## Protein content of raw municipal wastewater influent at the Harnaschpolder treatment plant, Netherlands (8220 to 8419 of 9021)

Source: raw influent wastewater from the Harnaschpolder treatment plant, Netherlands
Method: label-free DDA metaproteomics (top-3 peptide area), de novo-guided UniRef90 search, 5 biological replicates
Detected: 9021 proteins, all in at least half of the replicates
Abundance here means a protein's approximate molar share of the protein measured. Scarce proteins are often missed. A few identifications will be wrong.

| gene or accession | protein name | organism | amount (ppm) | detected in |
| --- | --- | --- | --- | --- |
| A0A7U9HMI5 | Acyl-CoA dehydrogenase |  | 2.2 | 5/5 |
| TRITD_4Bv1G206310 | Beta-amylase | Triticum turgidum | 2.2 | 4/5 |
| CLMAG_03660 | CO-methylating acetyl-CoA synthase | Clostridium magnum | 2.2 | 3/5 |
| groEL | Chaperonin GroEL | Caballeronia arvi | 2.2 | 5/5 |
| UniRef90_UPI002615378F | porin |  | 2.2 | 4/5 |
| TanjilG_05657 | ATP synthase subunit alpha mitochondrial | Lupinus angustifolius | 2.2 | 4/5 |
| UniRef90_UPI000555CF31 | alpha-ketoacid dehydrogenase subunit beta |  | 2.2 | 5/5 |
| GJQ69_00365 | NIF system FeS cluster assembly NifU N-terminal domain-containing protein | Caproicibacterium lactatifermentans | 2.2 | 4/5 |
| SAMN04487900_11744 | Small ribosomal subunit protein bS1 | Prevotella communis | 2.2 | 5/5 |
| DW813_11685 | Flagellin | Roseburia inulinivorans | 2.2 | 4/5 |
| dnaK_2 | Chaperone protein DnaK | Flavobacterium bizetiae | 2.2 | 5/5 |
| DLEC2 | Leucoagglutinating phytohemagglutinin | Phaseolus vulgaris | 2.2 | 4/5 |
| TRITD_6Av1G214650 | Aspartic proteinase | Triticum turgidum | 2.2 | 4/5 |
| LOC123146008 | Peptidase A1 domain-containing protein | Triticum aestivum | 2.2 | 4/5 |
| M8CK39 | Aspartic proteinase oryzasin-1 | Aegilops tauschii | 2.2 | 4/5 |
| A0A453PZ03 | Aspartic proteinase oryzasin-1 | Aegilops tauschii | 2.2 | 4/5 |
| AACT_1662 | Peroxiredoxin | Arcobacter acticola | 2.2 | 3/5 |
| ATR_1766 | Cytochrome c domain-containing protein | Aliarcobacter trophiarum | 2.2 | 5/5 |
| atpA | ATP synthase subunit alpha | Acinetobacter brisouii | 2.2 | 5/5 |
| ileS | Isoleucine--tRNA ligase | Aliarcobacter vitoriensis | 2.2 | 5/5 |
| A0A412CPP0 | Elongation factor Tu |  | 2.2 | 3/5 |
| tuf | Elongation factor Tu | Bacteroides ovatus | 2.2 | 3/5 |
| A0A412BQL5 | Elongation factor Tu |  | 2.2 | 3/5 |
| HNP36_000993 | Catalase | Chryseobacterium shigense | 2.2 | 3/5 |
| I4ZW02 | 50S ribosomal protein L2 |  | 2.2 | 5/5 |
| A0AA43LQ34 | Phosphoribosylformylglycinamidine synthase |  | 2.2 | 5/5 |
| fdhGII | Formate dehydrogenase N beta subunit iron-sulfur cluster subunit | Aliarcobacter cibarius | 2.2 | 4/5 |
| A0A928RK81 | Threonine--tRNA ligase |  | 2.2 | 4/5 |
| UniRef90_UPI0021B26C2A | major outer membrane protein |  | 2.2 | 3/5 |
| BTN50_1928 | Glyceraldehyde-3-phosphate dehydrogenase | Candidatus Enterovibrio altilux | 2.2 | 5/5 |
| TSUD_175220 | Cupin type-1 domain-containing protein | Trifolium subterraneum | 2.2 | 5/5 |
| MTR67_050516 | phosphoenolpyruvate carboxykinase (ATP) | Solanum verrucosum | 2.2 | 5/5 |
| A0A920F188 | Elongation factor Tu |  | 2.2 | 5/5 |
| A0A9D8S2T4 | Substrate-binding domain-containing protein |  | 2.2 | 5/5 |
| A0A928MW13 | Class II fructose-1 6-bisphosphate aldolase |  | 2.2 | 4/5 |
| DW264_16890 | Flagellin | Roseburia intestinalis | 2.2 | 5/5 |
| lpdA | Dihydrolipoyl dehydrogenase | Pseudothauera lacus | 2.2 | 4/5 |
| rpsI | Small ribosomal subunit protein uS9 | Roseburia faecis | 2.2 | 3/5 |
| UniRef90_UPI001CF2285F | SusC/RagA family TonB-linked outer membrane protein |  | 2.1 | 4/5 |
| groEL | Chaperonin GroEL | Lachnospira eligens | 2.1 | 3/5 |
| A0A2L2WTH8 | Pyrophosphate--fructose 6-phosphate 1-phosphotransferase |  | 2.1 | 5/5 |
| UniRef100_UPI00301466A3 | molecular chaperone DnaK |  | 2.1 | 5/5 |
| A0A520CQ61 | F0F1 ATP synthase subunit beta |  | 2.1 | 4/5 |
| UniRef90_UPI0004299E7D | molecular chaperone DnaK |  | 2.1 | 5/5 |
| A0A453QJ58 | Starch synthase chloroplastic/amyloplastic | Aegilops tauschii | 2.1 | 5/5 |
| UniRef90_UPI001D0208FD | granule-bound starch synthase 1 chloroplastic/amyloplastic isoform X2 |  | 2.1 | 5/5 |
| WAXY | Granule-bound starch synthase 1, chloroplastic/amyloplastic | Triticum aestivum | 2.1 | 5/5 |
| WAXY | Granule-bound starch synthase 1, chloroplastic/amyloplastic | Hordeum vulgare | 2.1 | 5/5 |
| Tchl_2534 | Beta-ketothiolase BktB | Thauera chlorobenzoica | 2.1 | 5/5 |
| DW948_11215 | Flagellin | Agathobacter rectalis | 2.1 | 4/5 |
| pckA | Phosphoenolpyruvate carboxykinase (ATP) | Pseudoprevotella muciniphila | 2.1 | 4/5 |
| fusA | Elongation factor G | Albidiferax ferrireducens | 2.1 | 4/5 |
| A0A2D5SCQ6 | Pyruvate phosphate dikinase |  | 2.1 | 4/5 |
| rpoC | DNA-directed RNA polymerase subunit beta' | Carnobacterium inhibens | 2.1 | 4/5 |
| B0174_10245 | C4-dicarboxylate ABC transporter | Arcobacter caeni | 2.1 | 5/5 |
| A0A939VNZ8 | Small ribosomal subunit protein uS15 |  | 2.1 | 4/5 |
| A0A927VKK6 | Small ribosomal subunit protein uS5 |  | 2.1 | 4/5 |
| SAMN04487771_104515 | Rubrerythrin | [Clostridium] aminophilum | 2.1 | 3/5 |
| rplA | Large ribosomal subunit protein uL1 | Nitrogeniibacter mangrovi | 2.1 | 5/5 |
| A0A5C2GG23 | IG c630_heavy_IGHV4-39_IGHD6-19_IGHJ4 | Homo sapiens | 2.1 | 3/5 |
| R5PFX6 | branched-chain-amino-acid transaminase |  | 2.1 | 4/5 |
| fusA_2 | Elongation factor G | Blautia obeum | 2.1 | 5/5 |
| gdhA | Glutamate dehydrogenase | Ructibacterium gallinarum | 2.1 | 4/5 |
| UniRef90_UPI0027E0FD74 | elongation factor Tu |  | 2.1 | 5/5 |
| A0A417U0D1 | Cysteine synthase |  | 2.1 | 4/5 |
| UniRef90_UPI002B4AA6BC | YadA-like family protein |  | 2.1 | 5/5 |
| UniRef90_UPI00145FABF0 | acyl-CoA dehydrogenase C-terminal domain-containing protein |  | 2.1 | 5/5 |
| UniRef90_UPI002D115AA4 | catechol 2 3-dioxygenase |  | 2.1 | 5/5 |
| argG | Argininosuccinate synthase | Delftia acidovorans | 2.1 | 5/5 |
| argG | Argininosuccinate synthase | Ralstonia nicotianae | 2.1 | 5/5 |
| groL | Chaperonin GroEL | Hwanghaeella grinnelliae | 2.1 | 5/5 |
| A0A944GJB7 | NIF system FeS cluster assembly NifU N-terminal domain-containing protein |  | 2.1 | 5/5 |
| R7J202 | Pyruvate-flavodoxin oxidoreductase |  | 2.1 | 4/5 |
| A0A7X8J1X9 | 1 4-alpha-glucan branching enzyme |  | 2.1 | 3/5 |
| A0A7S5BZS9 | IGH c1341_heavy_IGHV3-7_IGHD2-21_IGHJ5 | Homo sapiens | 2.1 | 5/5 |
| UniRef90_UPI0023DD8FF5 | porin OmpA |  | 2.1 | 5/5 |
| E2562_012849 | Bifunctional inhibitor/plant lipid transfer protein/seed storage helical domain-containing protein | Oryza meyeriana | 2.1 | 4/5 |
| accC | Biotin carboxylase | Malaciobacter molluscorum | 2.1 | 5/5 |
| A0A7U6KIV9 | Rubrerythrin |  | 2.1 | 5/5 |
| A0A415XRS7 | Probable transaldolase |  | 2.1 | 4/5 |
| A4AUS5 | Chaperone protein DnaK |  | 2.1 | 3/5 |
| UniRef90_UPI0015B42DE5 | glucose-6-phosphate isomerase |  | 2.1 | 5/5 |
| A0A1U9JI81 | Large ribosomal subunit protein uL1 |  | 2.1 | 5/5 |
| UniRef90_UPI0003F87D30 | NADH peroxidase |  | 2.1 | 4/5 |
| pstS | Phosphate-binding protein PstS | Rhodoferax aquaticus | 2 | 5/5 |
| nosZ | Nitrous oxide reductase | Malaciobacter marinus | 2 | 4/5 |
| A0A669Q3N8 | Myosin binding protein C fast type | Phasianus colchicus | 2 | 4/5 |
| AACT_0091 | TRAP transporter substrate binding protein DctP family | Arcobacter acticola | 2 | 5/5 |
| A0A9E0AC09 | DUF4369 domain-containing protein |  | 2 | 4/5 |
| UniRef90_UPI002557F970 | BT_3928 family protein |  | 2 | 5/5 |
| A0A7S5C1U8 | IGH c2663_heavy_IGHV5-51_IGHD3-10_IGHJ4 | Homo sapiens | 2 | 4/5 |
| A0A653JB96 | Elongation factor Tu |  | 2 | 4/5 |
| pgi | Glucose-6-phosphate isomerase | Agathobacter rectalis | 2 | 5/5 |
| CRV07_13790 | Citrate synthase | Halarcobacter ebronensis | 2 | 4/5 |
| UniRef100_UPI001C886344 | glutamate--ammonia ligase |  | 2 | 3/5 |
| UniRef90_UPI0022840FB9 | Hsp70 family protein |  | 2 | 4/5 |
| mdh | Malate dehydrogenase | Laribacter hongkongensis | 2 | 4/5 |
| eno | Enolase | Aneurinibacillus soli | 2 | 5/5 |
| A0A354DLQ7 | phosphopyruvate hydratase |  | 2 | 5/5 |
| PA2634 | Isocitrate lyase | Pseudomonas aeruginosa | 2 | 5/5 |
| RJG51_01740 | Aconitate hydratase B | Arcobacter sp. AZ-2023 | 2 | 5/5 |
| UniRef100_UPI00082F95FD | bifunctional aconitate hydratase 2/2-methylisocitrate dehydratase |  | 2 | 5/5 |
| RMQ66_01205 | Aconitate hydratase B | Arcobacter sp. AZ-2023 | 2 | 5/5 |
| UniRef100_UPI0021B5CD57 | bifunctional aconitate hydratase 2/2-methylisocitrate dehydratase |  | 2 | 5/5 |
| UniRef100_UPI000826F89E | bifunctional aconitate hydratase 2/2-methylisocitrate dehydratase |  | 2 | 5/5 |
| UniRef100_UPI000833027B | bifunctional aconitate hydratase 2/2-methylisocitrate dehydratase |  | 2 | 5/5 |
| UniRef100_UPI0021B66BA2 | bifunctional aconitate hydratase 2/2-methylisocitrate dehydratase |  | 2 | 5/5 |
| RJG58_06310 | Aconitate hydratase B | Arcobacter sp. AZ-2023 | 2 | 5/5 |
| UniRef100_UPI0021B39F8C | bifunctional aconitate hydratase 2/2-methylisocitrate dehydratase |  | 2 | 5/5 |
| UniRef100_UPI0021B39E0F | bifunctional aconitate hydratase 2/2-methylisocitrate dehydratase |  | 2 | 5/5 |
| UniRef100_UPI0021B423A8 | bifunctional aconitate hydratase 2/2-methylisocitrate dehydratase |  | 2 | 5/5 |
| UniRef100_UPI00112F5517 | bifunctional aconitate hydratase 2/2-methylisocitrate dehydratase |  | 2 | 5/5 |
| UniRef100_UPI0021B695EB | bifunctional aconitate hydratase 2/2-methylisocitrate dehydratase |  | 2 | 5/5 |
| UniRef100_UPI0021B41F32 | bifunctional aconitate hydratase 2/2-methylisocitrate dehydratase |  | 2 | 5/5 |
| UniRef100_UPI0021B6B171 | bifunctional aconitate hydratase 2/2-methylisocitrate dehydratase |  | 2 | 5/5 |
| SAMN05216375_10420 | Glycosyl hydrolase family 4 C-terminal domain-containing protein | Trichococcus ilyis | 2 | 5/5 |
| A0A953H5K9 | Glutamine synthetase |  | 2 | 3/5 |
| rplB | Large ribosomal subunit protein uL2 | Flavobacterium psychrophilum | 2 | 5/5 |
| A0A244E4L2 | Flagellin |  | 2 | 3/5 |
| A0A1G6I0Q9 | Flagellin |  | 2 | 3/5 |
| rplN | Large ribosomal subunit protein uL14 | Psychrobacter arcticus | 2 | 4/5 |
| A0A940UNL7 | Acetyl-CoA acetyltransferase |  | 2 | 4/5 |
| UniRef90_UPI0028D383CF | type I glyceraldehyde-3-phosphate dehydrogenase |  | 2 | 5/5 |
| A0A1C5N5E7 | Predicted ATPase/kinase involved in NAD metabolism |  | 2 | 5/5 |
| UniRef100_UPI00082468CC | bifunctional aconitate hydratase 2/2-methylisocitrate dehydratase |  | 2 | 5/5 |
| SAMN05216375_11652 | Glutamine synthetase | Trichococcus ilyis | 2 | 5/5 |
| A0A068YR07 | Glycerol-3-phosphate ABC transporter permease protein UgpA (TC 3.A.1.1.3) |  | 2 | 4/5 |
| fumB | Fumarate hydratase class I | Prevotella pallens | 2 | 5/5 |
| UniRef90_UPI001F3AC232 | NADP-specific glutamate dehydrogenase |  | 2 | 4/5 |
| rplL | Large ribosomal subunit protein bL12 | Zoogloea oleivorans | 2 | 3/5 |
| UniRef90_UPI002FE6D419 | flagellin |  | 2 | 5/5 |
| UniRef100_UPI00112EFDAE | DNA-directed RNA polymerase subunit beta |  | 2 | 5/5 |
| UniRef90_UPI0028EA8A75 | elongation factor Tu |  | 2 | 5/5 |
| R6C8D5 | Rubrerythrin |  | 2 | 5/5 |
| ERS852420_01935 | Maltose ABC transporter periplasmic protein | Roseburia faecis | 1.9 | 5/5 |
| R5FA79 | Glutamate dehydrogenase |  | 1.9 | 5/5 |
| UniRef90_UPI00290567C9 | flagellin |  | 1.9 | 5/5 |
| BXY58_0048 | Outer membrane protein OmpA-like peptidoglycan-associated protein | Epilithonimonas arachidiradicis | 1.9 | 3/5 |
| A0A416HTX0 | Flagellin |  | 1.9 | 5/5 |
| CRV04_11150 | Aldehyde dehydrogenase | Candidatus Marinarcus aquaticus | 1.9 | 4/5 |
| A0A4P8J4D0 | IgL_IGLV3-21 | Homo sapiens | 1.9 | 3/5 |
| LOC113847608 | Pyruvate phosphate dikinase | Abrus precatorius | 1.9 | 5/5 |
| UniRef90_UPI000D321D6E | periplasmic nitrate reductase subunit alpha |  | 1.9 | 3/5 |
| A0A847WJA6 | ATP synthase subunit beta |  | 1.9 | 5/5 |
| A0A5E7ZBN2 | Elongation factor Tu |  | 1.9 | 5/5 |
| IGLL5 | Immunoglobulin lambda-like polypeptide 5 | Homo sapiens | 1.9 | 4/5 |
| LOC123057909 | Bifunctional inhibitor/plant lipid transfer protein/seed storage helical domain-containing protein | Triticum aestivum | 1.9 | 3/5 |
| UniRef90_UPI000411ACA6 | flagellin |  | 1.9 | 4/5 |
| atpB | V-type ATP synthase beta chain | Isobaculum melis | 1.9 | 5/5 |
| A0A6N7STS1 | Pyruvate phosphate dikinase |  | 1.9 | 3/5 |
| pnp | Polyribonucleotide nucleotidyltransferase | Zhouia amylolytica | 1.9 | 4/5 |
| echA8_1 | Enoyl-CoA hydratase | Anaerostipes hadrus | 1.9 | 3/5 |
| mdh | Malate dehydrogenase | Acidovorax sp. | 1.9 | 3/5 |
| A0A1I5XMR2 | Phosphoenolpyruvate carboxykinase (ATP) |  | 1.9 | 4/5 |
| DW001_13870 | Flagellin | Agathobacter rectalis | 1.9 | 4/5 |
| CE91St7_21060 | Membrane protein | Phocaeicola dorei | 1.9 | 4/5 |
| lacB2 | Galactose-6-phosphate isomerase subunit LacB 2 | Streptococcus pyogenes | 1.9 | 5/5 |
| lacB1 | Galactose-6-phosphate isomerase subunit LacB | Streptococcus himalayensis | 1.9 | 5/5 |
| lacB | Galactose-6-phosphate isomerase subunit LacB | Streptococcus suis | 1.9 | 5/5 |
| rpsD | Small ribosomal subunit protein uS4 | Polaromonas sp. | 1.9 | 5/5 |
| A0A7X8W856 | Large ribosomal subunit protein uL5 |  | 1.9 | 5/5 |
| A0A522JCD6 | Elongation factor G |  | 1.9 | 5/5 |
| A0A353E3P5 | Triosephosphate isomerase |  | 1.9 | 4/5 |
| gap | Glyceraldehyde-3-phosphate dehydrogenase | Leptotrichia hofstadii | 1.9 | 4/5 |
| eno | Enolase | Amygdalobacter nucleatus | 1.9 | 4/5 |
| infB | Translation initiation factor IF-2 | Halarcobacter ebronensis | 1.9 | 5/5 |
| UniRef90_UPI0018C27D6B | methyl-accepting chemotaxis protein |  | 1.9 | 3/5 |
| Lx1 | Lipoxygenase 1 | Glycine max | 1.9 | 4/5 |
| LOX1.1 | Seed linoleate 13S-lipoxygenase-1 | Glycine max | 1.9 | 4/5 |
| GLYMA_13G347600 | Lipoxygenase | Glycine max | 1.9 | 4/5 |
| gap | Glyceraldehyde-3-phosphate dehydrogenase | Bacillus methanolicus | 1.9 | 3/5 |
| thiG | Thiazole synthase | Segatella copri | 1.9 | 5/5 |
| A0A143G269 | Lon protease |  | 1.8 | 5/5 |
| A0A928PAX8 | Fructose-bisphosphate aldolase |  | 1.8 | 4/5 |
| A0A944WDR7 | Pyruvate phosphate dikinase |  | 1.8 | 4/5 |
| UniRef90_UPI003013C0B7 | phosphopyruvate hydratase |  | 1.8 | 4/5 |
| UniRef90_UPI002091175C | DNA-directed RNA polymerase subunit beta' |  | 1.8 | 4/5 |
| rplP | Large ribosomal subunit protein uL16 | Arcobacter sp. AZ-2023 | 1.8 | 3/5 |
| UniRef90_UPI00260B42B7 | chaperonin GroEL |  | 1.8 | 4/5 |
| purA | Adenylosuccinate synthetase | Bacteroides reticulotermitis | 1.8 | 5/5 |
| iolC_2 | 5-dehydro-2-deoxygluconokinase | Faecalibacterium prausnitzii | 1.8 | 3/5 |
| SAMN02910350_00542 | Flagellin | Pseudobutyrivibrio xylanivorans | 1.8 | 4/5 |
| D4CR64 | Phosphoenolpyruvate carboxykinase (ATP) |  | 1.8 | 4/5 |
| A0A9E1GY47 | Pyruvate:ferredoxin oxidoreductase |  | 1.8 | 4/5 |
| HMPREF0645_0562 | OmpA family protein | Hallella bergensis | 1.8 | 4/5 |
| UniRef90_UPI00164B2B8B | phosphopyruvate hydratase |  | 1.8 | 4/5 |
| UniRef90_UPI002E77E7B6 | S-layer homology domain-containing protein |  | 1.8 | 5/5 |
| UniRef90_UPI0026700FD6 | hypothetical protein |  | 1.8 | 5/5 |
| UniRef90_UPI002659F3F0 | S-layer homology domain-containing protein |  | 1.8 | 5/5 |
| UniRef100_UPI00046940AA | DNA-directed RNA polymerase subunit alpha |  | 1.8 | 5/5 |
| pgi | Glucose-6-phosphate isomerase | Bifidobacterium longum | 1.8 | 3/5 |
| A0A971T2V1 | Elongation factor Tu |  | 1.8 | 3/5 |
| R5JYJ7 | 3-hydroxybutyryl-CoA dehydratase |  | 1.8 | 4/5 |
| ndk | Nucleoside diphosphate kinase | Arcobacter nitrofigilis | 1.8 | 4/5 |
| A0A4Q0ZBX2 | Nucleoside diphosphate kinase |  | 1.8 | 4/5 |
| UniRef90_UPI00237D4023 | ATP-dependent zinc metalloprotease FtsH |  | 1.8 | 5/5 |
| ftsH | ATP-dependent zinc metalloprotease FtsH | Jeotgalibaca porci | 1.8 | 5/5 |
| ftsH | ATP-dependent zinc metalloprotease FtsH | Trichococcus palustris | 1.8 | 5/5 |
| A0A1U7EER5 | ATP-dependent zinc metalloprotease FtsH |  | 1.8 | 5/5 |
| A0A494TG03 | Phosphate ABC transporter periplasmic phosphate-binding protein |  | 1.8 | 4/5 |